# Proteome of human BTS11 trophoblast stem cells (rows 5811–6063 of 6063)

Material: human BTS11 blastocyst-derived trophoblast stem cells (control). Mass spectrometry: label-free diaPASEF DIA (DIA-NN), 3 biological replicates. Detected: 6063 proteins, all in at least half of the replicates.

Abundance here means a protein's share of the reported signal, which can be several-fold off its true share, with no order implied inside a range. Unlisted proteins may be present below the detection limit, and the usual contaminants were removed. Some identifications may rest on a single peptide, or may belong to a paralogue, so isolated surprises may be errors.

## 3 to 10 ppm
ACOT11
ACTR8
AFAP1L2
AGAP3/AGAP1
AGGF1
AGTPBP1
AKAP10
AKTIP
ALKBH1
AMBRA1
ANKRD54
AP4S1
ARLN
ASAP2/ASAP1
ATP9A
ATRIP
B4GALT4
BAG1
BICRA
BLM
BRAP
BRD9
C6orf120
CABIN1
CAMKMT
CAMSAP3
CASC3
CBLC
CCDC85C
CCDC88A
CCNE2/CCNE1
CCPG1
CDC42EP3
CENPV
CEP41
CHFR
CLCN6
CNOT4
COL9A3
CPNE8
CYB5R4
DAB2IP/RASAL2
DAXX
DNAAF2
DNAJB9
DNTTIP1
DPH1
DTX4
DVL2/DVL3
EEF1AKMT2
ELMO2
ELOVL2/ELOVL5
EPB41L4B/EPB41L5
EPHA3/EPHA5/EPHA4
EPM2AIP1
ERF
FAM120B
FBXO4
FER
FIG4
FIGN
FKBP14
FLYWCH2
FOXI3/FOXI1/FOXI2
FOXJ3
FXYD3
GBA2
GNB4
GON4L
GPATCH11
GPCPD1
GPR180
GRAMD2A
GRAMD2B
GSTM2
H2AX/H2AC21/H2AC1
HACE1
HEG1
HMGN3
HMGN5
HSCB
IBTK
IFI6
IFT74
IL6ST
INIP
INPP5A
INTS14
ISOC2
KAT8
KCTD10
KDELR2
KDM4A
KDSR
KIAA0930
KIF13A/KIF13B
KIF17/KIF3A
KIF18B/KIF18A
KIF21B/KIF21A
KLHL9
LARGE2
LDLRAP1
LEPROT
LGALS16
LGALS3BP
LMBR1
LRRC14
LRRC42
LSM14B
LXN
MALSU1
MAP4K3
MED22
MED8
METTL8
MFSD3
Mgu
MIF4GD
MMS22L
MRGBP
MRPL57
MSX2
MTFMT
MTFR1L
MTMR7
MTRF1L
NCOA6
NCOA7
NDRG1
NDUFAF5
NMT2/NMT1
NOTCH1/NOTCH3
NOTCH2NLB/NOTCH2NLC/NOTCH2/…
NSD2
NSD3
NT5C3A
NUDT8
OGFOD3
OIP5
OXNAD1
OXR1
PAXIP1
PBX1/PBX2
PDRG1
PDZD8
PHC1
PHLDB1
PIK3CA
PIK3CD/PIK3CB
PKMYT1
PLEKHG4B
PMS1
POM121
RAB11FIP2
RAB11FIP3/RAB11FIP4
RAB28
RAB29/RAB38/RAB32
RBPMS2
RCCD1
RNF149
RSF1
SCRN3
SGCE
SH3BP5L
SLC16A13
SLC27A1
SLC9A6
SLU7
SMAD1/SMAD5
SMARCD3/SMARCD2
SMC1B
SMCR8
SNAPC1
SNX32/SNX6
SOX13
SP2
SPATS2
SRBD1
SRR
STARD13
TATDN3
TBC1D4
TBX3
TCF20
TEFM
TENM2/TENM3
TGFBRAP1
THNSL1
TIPIN
TLE5
TLN2
TMEM161B
TMEM179B
TNFRSF10A
TNRC6A
TOR2A
TRAPPC9
TRIM4
TSC22D1
TSC22D4
TTC17
TTC39C
TTC9
TXN2
TYRO3
TYW3
USP36
USP46
USP6/USP32
VEZT
VPS39
WDCP
WDR54
WDSUB1
WFDC2
WWC1
YAE1
ZBED1
ZBTB11
ZNF318
ZNF384
ZNF830
ZNG1A/ZNG1B

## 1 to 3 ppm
AMOTL2
ANAPC11
ATF2
ATG4C
BECN1
BIRC5
BMPR2
BNIP3
CMTR2
EP400
GTPBP2
HRAS/KRAS
KRIT1
MFSD9
MINDY2
MT2A/MT1E/MT1G/…
NMES1
PHF10
PIP4K2B
PPDPF
PRELID3B
RAB3IP
RGPD5
RHBDF2
RNF34
SH3BP5
SNX22/SNX24
TCF12
TRIML2
TRPC4AP